Hspa8 (Heat shock cognate protein), Cricetulus griseus

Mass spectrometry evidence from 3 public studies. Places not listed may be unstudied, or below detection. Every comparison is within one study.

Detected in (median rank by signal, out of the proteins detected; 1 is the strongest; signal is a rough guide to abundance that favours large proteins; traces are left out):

V79 cells: no. 4 of 2200 (1 study)
CHO-K1 cells: no. 200 of 820 (2 studies, 44 to 360)

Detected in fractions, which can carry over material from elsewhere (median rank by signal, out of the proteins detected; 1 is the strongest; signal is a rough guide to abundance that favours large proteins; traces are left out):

CHO-K1 cells, microvesicles: no. 16 of 300 (1 study)
CHO-K1 cells, extracellular vesicles: no. 22 of 280 (1 study)

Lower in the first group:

CHO-K1 suspension cells from bioreactor cultures | late death phase vs logarithmic phase | 5.5-fold (n=2)

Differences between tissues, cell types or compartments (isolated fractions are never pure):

Cricetulus griseus CHO-K1 cells | small extracellular vesicles vs soluble host cell protein, logarithmic phase | 26-fold higher (n=2)